== Mitochondrial proteome of mouse (Mus musculus) skeletal muscle in the fed state [1-145 of 580] ==

Mitochondria were isolated from the skeletal muscle of fed mice and analysed by label-free LC-MS/MS. Each protein's signal is expressed relative to the total signal of all proteins annotated as mitochondrial. The values therefore describe the composition of the mitochondria themselves, not how much mitochondrial mass the tissue contains.

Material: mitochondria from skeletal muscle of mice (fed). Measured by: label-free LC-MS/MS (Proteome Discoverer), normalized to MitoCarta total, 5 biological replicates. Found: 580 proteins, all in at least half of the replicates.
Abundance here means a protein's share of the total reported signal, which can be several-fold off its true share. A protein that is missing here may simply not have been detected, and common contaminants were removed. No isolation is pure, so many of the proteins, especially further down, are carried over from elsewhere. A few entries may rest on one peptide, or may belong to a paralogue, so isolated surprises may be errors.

{"rank": 1, "gene": "Atp5f1a", "protein": "ATP synthase F(1) complex subunit alpha, mitochondrial", "amount (%)": 7.1, "annotated_in": "mitochondrion and cell membrane"}
{"rank": 2, "gene": "Atp5f1b", "protein": "ATP synthase F(1) complex catalytic subunit beta, mitochondrial", "amount (%)": 6.9, "annotated_in": "mitochondrion"}
{"rank": 3, "gene": "Mdh2", "protein": "Malate dehydrogenase, mitochondrial", "amount (%)": 5.4, "annotated_in": "mitochondrion"}
{"rank": 4, "gene": "Slc25a4", "protein": "ADP/ATP translocase 1", "amount (%)": 5.2, "annotated_in": "mitochondrion and membrane"}
{"rank": 5, "gene": "Aco2", "protein": "Aconitate hydratase, mitochondrial", "amount (%)": 4.3, "annotated_in": "mitochondrion"}
{"rank": 6, "gene": "Ckmt2", "protein": "Creatine kinase S-type, mitochondrial", "amount (%)": 2.7, "annotated_in": "mitochondrion"}
{"rank": 7, "gene": "Vdac1", "protein": "Non-selective voltage-gated ion channel VDAC1", "amount (%)": 2.2, "annotated_in": "mitochondrion and cell membrane"}
{"rank": 8, "gene": "Got2", "protein": "Aspartate aminotransferase, mitochondrial", "amount (%)": 2.1, "annotated_in": "mitochondrion and cell membrane"}
{"rank": 9, "gene": "Uqcrc2", "protein": "Cytochrome b-c1 complex subunit 2, mitochondrial", "amount (%)": 1.6, "annotated_in": "mitochondrion"}
{"rank": 10, "gene": "Cs", "protein": "Citrate synthase, mitochondrial", "amount (%)": 1.5, "annotated_in": "mitochondrion"}
{"rank": 11, "gene": "Idh3a", "protein": "Isocitrate dehydrogenase [NAD] subunit alpha, mitochondrial", "amount (%)": 1.5, "annotated_in": "mitochondrion"}
{"rank": 12, "gene": "Uqcrc1", "protein": "Cytochrome b-c1 complex subunit 1, mitochondrial", "amount (%)": 1.4, "annotated_in": "mitochondrion"}
{"rank": 13, "gene": "Pdha1", "protein": "Pyruvate dehydrogenase E1 component subunit alpha, somatic form, mitochondrial", "amount (%)": 1.3, "annotated_in": "mitochondrion"}
{"rank": 14, "gene": "Hadha", "protein": "Trifunctional enzyme subunit alpha, mitochondrial", "amount (%)": 1.3, "annotated_in": "mitochondrion"}
{"rank": 15, "gene": "Ndufs1", "protein": "NADH-ubiquinone oxidoreductase 75 kDa subunit, mitochondrial", "amount (%)": 1.3, "annotated_in": "mitochondrion"}
{"rank": 16, "gene": "Ogdh", "protein": "2-oxoglutarate dehydrogenase complex component E1", "amount (%)": 1.3, "annotated_in": "mitochondrion and nucleus"}
{"rank": 17, "gene": "Cox5a", "protein": "Cytochrome c oxidase subunit 5A, mitochondrial", "amount (%)": 1.2, "annotated_in": "mitochondrion"}
{"rank": 18, "gene": "Sdha", "protein": "Succinate dehydrogenase [ubiquinone] flavoprotein subunit, mitochondrial", "amount (%)": 1.1, "annotated_in": "mitochondrion"}
{"rank": 19, "gene": "Atp5po", "protein": "ATP synthase peripheral stalk subunit OSCP, mitochondrial", "amount (%)": 1.1, "annotated_in": "mitochondrion"}
{"rank": 20, "gene": "Pdhb", "protein": "Pyruvate dehydrogenase E1 component subunit beta, mitochondrial", "amount (%)": 0.99, "annotated_in": "mitochondrion"}
{"rank": 21, "gene": "Dlat", "protein": "Dihydrolipoyllysine-residue acetyltransferase component of pyruvate dehydrogenase complex, mitochondrial", "amount (%)": 0.98, "annotated_in": "mitochondrion"}
{"rank": 22, "gene": "Hadhb", "protein": "Trifunctional enzyme subunit beta, mitochondrial", "amount (%)": 0.98, "annotated_in": "mitochondrion and endoplasmic reticulum"}
{"rank": 23, "gene": "Sucla2", "protein": "Succinate--CoA ligase [ADP-forming] subunit beta, mitochondrial", "amount (%)": 0.92, "annotated_in": "mitochondrion"}
{"rank": 24, "gene": "Atp5f1c", "protein": "ATP synthase F(1) complex subunit gamma, mitochondrial", "amount (%)": 0.88, "annotated_in": "mitochondrion"}
{"rank": 25, "gene": "Dld", "protein": "Dihydrolipoyl dehydrogenase, mitochondrial", "amount (%)": 0.87, "annotated_in": "mitochondrion and nucleus"}
{"rank": 26, "gene": "Hspd1", "protein": "60 kDa heat shock protein, mitochondrial", "amount (%)": 0.85, "annotated_in": "mitochondrion"}
{"rank": 27, "gene": "Atp5pd", "protein": "ATP synthase peripheral stalk subunit d, mitochondrial", "amount (%)": 0.84, "annotated_in": "mitochondrion"}
{"rank": 28, "gene": "Cycs", "protein": "Cytochrome c, somatic", "amount (%)": 0.83, "annotated_in": "mitochondrion"}
{"rank": 29, "gene": "Etfa", "protein": "Electron transfer flavoprotein subunit alpha, mitochondrial", "amount (%)": 0.82, "annotated_in": "mitochondrion"}
{"rank": 30, "gene": "Acaa2", "protein": "3-ketoacyl-CoA thiolase, mitochondrial", "amount (%)": 0.82, "annotated_in": "mitochondrion"}
{"rank": 31, "gene": "Cox4i1", "protein": "Cytochrome c oxidase subunit 4 isoform 1, mitochondrial", "amount (%)": 0.81, "annotated_in": "mitochondrion"}
{"rank": 32, "gene": "Acadvl", "protein": "Very long-chain specific acyl-CoA dehydrogenase, mitochondrial", "amount (%)": 0.74, "annotated_in": "mitochondrion"}
{"rank": 33, "gene": "Idh2", "protein": "Isocitrate dehydrogenase [NADP], mitochondrial", "amount (%)": 0.73, "annotated_in": "mitochondrion"}
{"rank": 34, "gene": "Etfb", "protein": "Electron transfer flavoprotein subunit beta", "amount (%)": 0.73, "annotated_in": "mitochondrion"}
{"rank": 35, "gene": "Cox5b", "protein": "Cytochrome c oxidase subunit 5B, mitochondrial", "amount (%)": 0.68, "annotated_in": "mitochondrion"}
{"rank": 36, "gene": "Cox6c", "protein": "Cytochrome c oxidase subunit 6C", "amount (%)": 0.67, "annotated_in": "mitochondrion"}
{"rank": 37, "gene": "Idh3g", "protein": "Isocitrate dehydrogenase [NAD] subunit gamma 1, mitochondrial", "amount (%)": 0.66, "annotated_in": "mitochondrion"}
{"rank": 38, "gene": "Slc25a12", "protein": "Electrogenic aspartate/glutamate antiporter SLC25A12, mitochondrial", "amount (%)": 0.65, "annotated_in": "mitochondrion"}
{"rank": 39, "gene": "Fh", "protein": "Fumarate hydratase, mitochondrial", "amount (%)": 0.64, "annotated_in": "mitochondrion and cytoplasm"}
{"rank": 40, "gene": "Immt", "protein": "MICOS complex subunit Mic60", "amount (%)": 0.64, "annotated_in": "mitochondrion"}
{"rank": 41, "gene": "Acat1", "protein": "Acetyl-CoA acetyltransferase, mitochondrial", "amount (%)": 0.63, "annotated_in": "mitochondrion"}
{"rank": 42, "gene": "Ndufv1", "protein": "NADH dehydrogenase [ubiquinone] flavoprotein 1, mitochondrial", "amount (%)": 0.62, "annotated_in": "mitochondrion"}
{"rank": 43, "gene": "Hspa9", "protein": "Stress-70 protein, mitochondrial", "amount (%)": 0.61, "annotated_in": "mitochondrion and nucleus"}
{"rank": 44, "gene": "Sdhb", "protein": "Succinate dehydrogenase [ubiquinone] iron-sulfur subunit, mitochondrial", "amount (%)": 0.58, "annotated_in": "mitochondrion"}
{"rank": 45, "gene": "Mtco2", "protein": "Cytochrome c oxidase subunit 2", "amount (%)": 0.56, "annotated_in": "mitochondrion"}
{"rank": 46, "gene": "Cox6b1", "protein": "Cytochrome c oxidase subunit 6B1", "amount (%)": 0.56, "annotated_in": "mitochondrion"}
{"rank": 47, "gene": "Gpd2", "protein": "Glycerol-3-phosphate dehydrogenase, mitochondrial", "amount (%)": 0.56, "annotated_in": "mitochondrion"}
{"rank": 48, "gene": "Uqcrfs1", "protein": "Cytochrome b-c1 complex subunit Rieske, mitochondrial", "amount (%)": 0.55, "annotated_in": "mitochondrion"}
{"rank": 49, "gene": "Acadl", "protein": "Long-chain specific acyl-CoA dehydrogenase, mitochondrial", "amount (%)": 0.55, "annotated_in": "mitochondrion"}
{"rank": 50, "gene": "Slc25a3", "protein": "Solute carrier family 25 member 3", "amount (%)": 0.55, "annotated_in": "mitochondrion"}
{"rank": 51, "gene": "Atp5pb", "protein": "ATP synthase peripheral stalk subunit b, mitochondrial", "amount (%)": 0.52, "annotated_in": "mitochondrion"}
{"rank": 52, "gene": "Suclg1", "protein": "Succinate--CoA ligase [ADP/GDP-forming] subunit alpha, mitochondrial", "amount (%)": 0.51, "annotated_in": "mitochondrion"}
{"rank": 53, "gene": "Acadm", "protein": "Medium-chain specific acyl-CoA dehydrogenase, mitochondrial", "amount (%)": 0.49, "annotated_in": "mitochondrion"}
{"rank": 54, "gene": "Cyc1", "protein": "Cytochrome c1, heme protein, mitochondrial", "amount (%)": 0.47, "annotated_in": "mitochondrion"}
{"rank": 55, "gene": "Dlst", "protein": "Dihydrolipoyllysine-residue succinyltransferase component of 2-oxoglutarate dehydrogenase complex, mitochondrial", "amount (%)": 0.47, "annotated_in": "mitochondrion and nucleus"}
{"rank": 56, "gene": "Atp5me", "protein": "ATP synthase F(0) complex subunit e, mitochondrial", "amount (%)": 0.42, "annotated_in": "mitochondrion"}
{"rank": 57, "gene": "Uqcrb", "protein": "Cytochrome b-c1 complex subunit 7", "amount (%)": 0.42, "annotated_in": "mitochondrion"}
{"rank": 58, "gene": "Tufm", "protein": "Elongation factor Tu, mitochondrial", "amount (%)": 0.41, "annotated_in": "mitochondrion"}
{"rank": 59, "gene": "Cox6a2", "protein": "Cytochrome c oxidase subunit 6A2, mitochondrial", "amount (%)": 0.4, "annotated_in": "mitochondrion"}
{"rank": 60, "gene": "Ndufv2", "protein": "NADH dehydrogenase [ubiquinone] flavoprotein 2, mitochondrial", "amount (%)": 0.39, "annotated_in": "mitochondrion"}
{"rank": 61, "gene": "Sod2", "protein": "Superoxide dismutase [Mn], mitochondrial", "amount (%)": 0.38, "annotated_in": "mitochondrion"}
{"rank": 62, "gene": "Ndufa8", "protein": "NADH dehydrogenase [ubiquinone] 1 alpha subcomplex subunit 8", "amount (%)": 0.37, "annotated_in": "mitochondrion"}
{"rank": 63, "gene": "Acsl1", "protein": "Long-chain-fatty-acid--CoA ligase 1", "amount (%)": 0.35, "annotated_in": "mitochondrion and peroxisome"}
{"rank": 64, "gene": "Ndufs2", "protein": "NADH dehydrogenase [ubiquinone] iron-sulfur protein 2, mitochondrial", "amount (%)": 0.34, "annotated_in": "mitochondrion"}
{"rank": 65, "gene": "Uqcrq", "protein": "Cytochrome b-c1 complex subunit 8", "amount (%)": 0.33, "annotated_in": "mitochondrion"}
{"rank": 66, "gene": "Gatd3", "protein": "Glutamine amidotransferase-like class 1 domain-containing protein 3, mitochondrial", "amount (%)": 0.33, "annotated_in": "mitochondrion"}
{"rank": 67, "gene": "Hadh", "protein": "Hydroxyacyl-coenzyme A dehydrogenase, mitochondrial", "amount (%)": 0.32, "annotated_in": "mitochondrion and nucleus"}
{"rank": 68, "gene": "Ndufa9", "protein": "NADH dehydrogenase [ubiquinone] 1 alpha subcomplex subunit 9, mitochondrial", "amount (%)": 0.31, "annotated_in": "mitochondrion"}
{"rank": 69, "gene": "Aldh6a1", "protein": "Methylmalonate-semialdehyde/malonate-semialdehyde dehydrogenase [acylating], mitochondrial", "amount (%)": 0.31, "annotated_in": "mitochondrion"}
{"rank": 70, "gene": "Prdx3", "protein": "Thioredoxin-dependent peroxide reductase, mitochondrial", "amount (%)": 0.31, "annotated_in": "mitochondrion and cytoplasm"}
{"rank": 71, "gene": "Atp5f1d", "protein": "ATP synthase F(1) complex subunit delta, mitochondrial", "amount (%)": 0.31, "annotated_in": "mitochondrion"}
{"rank": 72, "gene": "Etfdh", "protein": "Electron transfer flavoprotein-ubiquinone oxidoreductase, mitochondrial", "amount (%)": 0.31, "annotated_in": "mitochondrion"}
{"rank": 73, "gene": "Phb2", "protein": "Prohibitin-2", "amount (%)": 0.29, "annotated_in": "mitochondrion and cytoplasm"}
{"rank": 74, "gene": "Uqcrh", "protein": "Cytochrome b-c1 complex subunit 6, mitochondrial", "amount (%)": 0.29, "annotated_in": "mitochondrion"}
{"rank": 75, "gene": "Atp5pf", "protein": "ATP synthase peripheral stalk subunit F6, mitochondrial", "amount (%)": 0.28, "annotated_in": "mitochondrion"}
{"rank": 76, "gene": "Vdac3", "protein": "Non-selective voltage-gated ion channel VDAC3", "amount (%)": 0.28, "annotated_in": "mitochondrion and membrane"}
{"rank": 77, "gene": "Coq9", "protein": "Ubiquinone biosynthesis protein COQ9, mitochondrial", "amount (%)": 0.28, "annotated_in": "mitochondrion"}
{"rank": 78, "gene": "Coq8a", "protein": "Atypical kinase COQ8A, mitochondrial", "amount (%)": 0.28, "annotated_in": "mitochondrion"}
{"rank": 79, "gene": "Ndufa10", "protein": "NADH dehydrogenase [ubiquinone] 1 alpha subcomplex subunit 10, mitochondrial", "amount (%)": 0.27, "annotated_in": "mitochondrion"}
{"rank": 80, "gene": "Nnt", "protein": "NAD(P) transhydrogenase, mitochondrial", "amount (%)": 0.27, "annotated_in": "mitochondrion"}
{"rank": 81, "gene": "Atp5mg", "protein": "ATP synthase F(0) complex subunit g, mitochondrial", "amount (%)": 0.27, "annotated_in": "mitochondrion"}
{"rank": 82, "gene": "Atp5f1e", "protein": "ATP synthase F(1) complex subunit epsilon, mitochondrial", "amount (%)": 0.26, "annotated_in": "mitochondrion"}
{"rank": 83, "gene": "Ndufa4", "protein": "Cytochrome c oxidase subunit NDUFA4", "amount (%)": 0.26, "annotated_in": "mitochondrion"}
{"rank": 84, "gene": "Cox7a1", "protein": "Cytochrome c oxidase subunit 7A1, mitochondrial", "amount (%)": 0.25, "annotated_in": "mitochondrion"}
{"rank": 85, "gene": "Eci1", "protein": "Enoyl-CoA delta isomerase 1, mitochondrial", "amount (%)": 0.25, "annotated_in": "mitochondrion"}
{"rank": 86, "gene": "Ndufa6", "protein": "NADH dehydrogenase [ubiquinone] 1 alpha subcomplex subunit 6", "amount (%)": 0.25, "annotated_in": "mitochondrion"}
{"rank": 87, "gene": "Ndufs6", "protein": "NADH dehydrogenase [ubiquinone] iron-sulfur protein 6, mitochondrial", "amount (%)": 0.24, "annotated_in": "mitochondrion"}
{"rank": 88, "gene": "Hspe1", "protein": "10 kDa heat shock protein, mitochondrial", "amount (%)": 0.24, "annotated_in": "mitochondrion"}
{"rank": 89, "gene": "Oxct1", "protein": "Succinyl-CoA:3-ketoacid coenzyme A transferase 1, mitochondrial", "amount (%)": 0.24, "annotated_in": "mitochondrion"}
{"rank": 90, "gene": "Phb1", "protein": "Prohibitin 1", "amount (%)": 0.24, "annotated_in": "mitochondrion and nucleus"}
{"rank": 91, "gene": "Echs1", "protein": "Enoyl-CoA hydratase, mitochondrial", "amount (%)": 0.23, "annotated_in": "mitochondrion"}
{"rank": 92, "gene": "Ndufb4", "protein": "NADH dehydrogenase [ubiquinone] 1 beta subcomplex subunit 4", "amount (%)": 0.23, "annotated_in": "mitochondrion"}
{"rank": 93, "gene": "Vdac2", "protein": "Non-selective voltage-gated ion channel VDAC2", "amount (%)": 0.23, "annotated_in": "mitochondrion and membrane"}
{"rank": 94, "gene": "Ndufs3", "protein": "NADH dehydrogenase [ubiquinone] iron-sulfur protein 3, mitochondrial", "amount (%)": 0.23, "annotated_in": "mitochondrion"}
{"rank": 95, "gene": "Ndufa13", "protein": "NADH dehydrogenase [ubiquinone] 1 alpha subcomplex subunit 13", "amount (%)": 0.23, "annotated_in": "mitochondrion and nucleus"}
{"rank": 96, "gene": "Crat", "protein": "Carnitine O-acetyltransferase", "amount (%)": 0.22, "annotated_in": "endoplasmic reticulum and peroxisome"}
{"rank": 97, "gene": "Decr1", "protein": "2,4-dienoyl-CoA reductase [(3E)-enoyl-CoA-producing], mitochondrial", "amount (%)": 0.22, "annotated_in": "mitochondrion"}
{"rank": 98, "gene": "Ivd", "protein": "Isovaleryl-CoA dehydrogenase, mitochondrial", "amount (%)": 0.21, "annotated_in": "mitochondrion"}
{"rank": 99, "gene": "Ndufa5", "protein": "NADH dehydrogenase [ubiquinone] 1 alpha subcomplex subunit 5", "amount (%)": 0.21, "annotated_in": "mitochondrion"}
{"rank": 100, "gene": "Acads", "protein": "Short-chain specific acyl-CoA dehydrogenase, mitochondrial", "amount (%)": 0.21, "annotated_in": "mitochondrion"}
{"rank": 101, "gene": "Ndufa7", "protein": "NADH dehydrogenase [ubiquinone] 1 alpha subcomplex subunit 7", "amount (%)": 0.2, "annotated_in": "mitochondrion"}
{"rank": 102, "gene": "Ndufa12", "protein": "NADH dehydrogenase [ubiquinone] 1 alpha subcomplex subunit 12", "amount (%)": 0.2, "annotated_in": "mitochondrion"}
{"rank": 103, "gene": "Cpt1b", "protein": "Carnitine O-palmitoyltransferase 1, muscle isoform", "amount (%)": 0.19, "annotated_in": "mitochondrion"}
{"rank": 104, "gene": "Ndufb10", "protein": "NADH dehydrogenase [ubiquinone] 1 beta subcomplex subunit 10", "amount (%)": 0.19, "annotated_in": "mitochondrion"}
{"rank": 105, "gene": "Atp5mf", "protein": "ATP synthase F(0) complex subunit f, mitochondrial", "amount (%)": 0.19, "annotated_in": "mitochondrion"}
{"rank": 106, "gene": "Ndufs5", "protein": "NADH dehydrogenase [ubiquinone] iron-sulfur protein 5", "amount (%)": 0.19, "annotated_in": "mitochondrion"}
{"rank": 107, "gene": "Ndufa2", "protein": "NADH dehydrogenase [ubiquinone] 1 alpha subcomplex subunit 2", "amount (%)": 0.19, "annotated_in": "mitochondrion"}
{"rank": 108, "gene": "Ndufs8", "protein": "NADH dehydrogenase [ubiquinone] iron-sulfur protein 8, mitochondrial", "amount (%)": 0.18, "annotated_in": "mitochondrion"}
{"rank": 109, "gene": "Chchd3", "protein": "MICOS complex subunit Mic19", "amount (%)": 0.18, "annotated_in": "mitochondrion and cytoplasm"}
{"rank": 110, "gene": "Pdhx", "protein": "Pyruvate dehydrogenase protein X component, mitochondrial", "amount (%)": 0.18, "annotated_in": "mitochondrion"}
{"rank": 111, "gene": "Prdx5", "protein": "Peroxiredoxin-5, mitochondrial", "amount (%)": 0.17, "annotated_in": "mitochondrion and cytoplasm"}
{"rank": 112, "gene": "Slc25a11", "protein": "Mitochondrial 2-oxoglutarate/malate carrier protein", "amount (%)": 0.17, "annotated_in": "mitochondrion"}
{"rank": 113, "gene": "Cisd1", "protein": "CDGSH iron-sulfur domain-containing protein 1", "amount (%)": 0.17, "annotated_in": "mitochondrion"}
{"rank": 114, "gene": "Glud1", "protein": "Glutamate dehydrogenase 1, mitochondrial", "amount (%)": 0.16, "annotated_in": "mitochondrion and endoplasmic reticulum"}
{"rank": 115, "gene": "Ndufb9", "protein": "NADH dehydrogenase [ubiquinone] 1 beta subcomplex subunit 9", "amount (%)": 0.16, "annotated_in": "mitochondrion"}
{"rank": 116, "gene": "Cpt2", "protein": "Carnitine O-palmitoyltransferase 2, mitochondrial", "amount (%)": 0.16, "annotated_in": "mitochondrion"}
{"rank": 117, "gene": "Lrpprc", "protein": "Leucine-rich PPR motif-containing protein, mitochondrial", "amount (%)": 0.15, "annotated_in": "mitochondrion and nucleus"}
{"rank": 118, "gene": "Pcca", "protein": "Propionyl-CoA carboxylase alpha chain, mitochondrial", "amount (%)": 0.15, "annotated_in": "mitochondrion"}
{"rank": 119, "gene": "Aldh4a1", "protein": "Delta-1-pyrroline-5-carboxylate dehydrogenase, mitochondrial", "amount (%)": 0.15, "annotated_in": "mitochondrion"}
{"rank": 120, "gene": "Ndufs7", "protein": "NADH dehydrogenase [ubiquinone] iron-sulfur protein 7, mitochondrial", "amount (%)": 0.15, "annotated_in": "mitochondrion"}
{"rank": 121, "gene": "Acad8", "protein": "Isobutyryl-CoA dehydrogenase, mitochondrial", "amount (%)": 0.13, "annotated_in": "mitochondrion"}
{"rank": 122, "gene": "Acot13", "protein": "Acyl-coenzyme A thioesterase 13", "amount (%)": 0.13, "annotated_in": "cytoplasm and cytosol"}
{"rank": 123, "gene": "Mtatp8", "protein": "ATP synthase F(0) complex subunit 8", "amount (%)": 0.13, "annotated_in": "mitochondrion"}
{"rank": 124, "gene": "Lonp1", "protein": "Lon protease homolog, mitochondrial", "amount (%)": 0.12, "annotated_in": "mitochondrion"}
{"rank": 125, "gene": "Aldh2", "protein": "Aldehyde dehydrogenase, mitochondrial", "amount (%)": 0.12, "annotated_in": "mitochondrion"}
{"rank": 126, "gene": "Bcat2", "protein": "Branched-chain-amino-acid aminotransferase, mitochondrial", "amount (%)": 0.12, "annotated_in": "mitochondrion"}
{"rank": 127, "gene": "Ndufc2", "protein": "NADH dehydrogenase [ubiquinone] 1 subunit C2", "amount (%)": 0.11, "annotated_in": "mitochondrion"}
{"rank": 128, "gene": "Ndufb11", "protein": "NADH dehydrogenase [ubiquinone] 1 beta subcomplex subunit 11, mitochondrial", "amount (%)": 0.11, "annotated_in": "mitochondrion"}
{"rank": 129, "gene": "Ndufv3", "protein": "NADH dehydrogenase [ubiquinone] flavoprotein 3, mitochondrial", "amount (%)": 0.1, "annotated_in": "mitochondrion"}
{"rank": 130, "gene": "Hibch", "protein": "3-hydroxyisobutyryl-CoA hydrolase, mitochondrial", "amount (%)": 0.1, "annotated_in": "mitochondrion"}
{"rank": 131, "gene": "Ndufb7", "protein": "NADH dehydrogenase [ubiquinone] 1 beta subcomplex subunit 7", "amount (%)": 0.1, "annotated_in": "mitochondrion"}
{"rank": 132, "gene": "Ndufb8", "protein": "NADH dehydrogenase [ubiquinone] 1 beta subcomplex subunit 8, mitochondrial", "amount (%)": 0.1, "annotated_in": "mitochondrion"}
{"rank": 133, "gene": "Aifm1", "protein": "Apoptosis-inducing factor 1, mitochondrial", "amount (%)": 0.1, "annotated_in": "mitochondrion and cytoplasm"}
{"rank": 134, "gene": "Pccb", "protein": "Propionyl-CoA carboxylase beta chain, mitochondrial", "amount (%)": 0.089, "annotated_in": "mitochondrion"}
{"rank": 135, "gene": "Ndufs4", "protein": "NADH dehydrogenase [ubiquinone] iron-sulfur protein 4, mitochondrial", "amount (%)": 0.088, "annotated_in": "mitochondrion"}
{"rank": 136, "gene": "Ppif", "protein": "Peptidyl-prolyl cis-trans isomerase F, mitochondrial", "amount (%)": 0.087, "annotated_in": "mitochondrion"}
{"rank": 137, "gene": "Hibadh", "protein": "3-hydroxyisobutyrate dehydrogenase, mitochondrial", "amount (%)": 0.087, "annotated_in": "mitochondrion"}
{"rank": 138, "gene": "Hsd17b10", "protein": "3-hydroxyacyl-CoA dehydrogenase type-2", "amount (%)": 0.085, "annotated_in": "mitochondrion"}
{"rank": 139, "gene": "Samm50", "protein": "Sorting and assembly machinery component 50 homolog", "amount (%)": 0.085, "annotated_in": "mitochondrion and cytoplasm"}
{"rank": 140, "gene": "Bdh1", "protein": "D-beta-hydroxybutyrate dehydrogenase, mitochondrial", "amount (%)": 0.084, "annotated_in": "mitochondrion"}
{"rank": 141, "gene": "Oat", "protein": "Ornithine aminotransferase, mitochondrial", "amount (%)": 0.084, "annotated_in": "mitochondrion"}
{"rank": 142, "gene": "Uqcr10", "protein": "Cytochrome b-c1 complex subunit 9", "amount (%)": 0.082, "annotated_in": "mitochondrion"}
{"rank": 143, "gene": "Pdpr", "protein": "Pyruvate dehydrogenase phosphatase regulatory subunit, mitochondrial", "amount (%)": 0.081, "annotated_in": "mitochondrion"}
{"rank": 144, "gene": "Cox7a2", "protein": "Cytochrome c oxidase subunit 7A2, mitochondrial", "amount (%)": 0.078, "annotated_in": "mitochondrion"}
{"rank": 145, "gene": "Ndufb3", "protein": "NADH dehydrogenase [ubiquinone] 1 beta subcomplex subunit 3", "amount (%)": 0.077, "annotated_in": "mitochondrion"}

ATP synthase subunits, TCA cycle enzymes and the ADP/ATP translocase dominate. The list also includes mitochondrial creatine kinase (Ckmt2), the phosphocreatine shuttle enzyme, and glycerol-3-phosphate dehydrogenase (Gpd2), which supports the glycerophosphate shuttle typical of fast glycolytic fibres.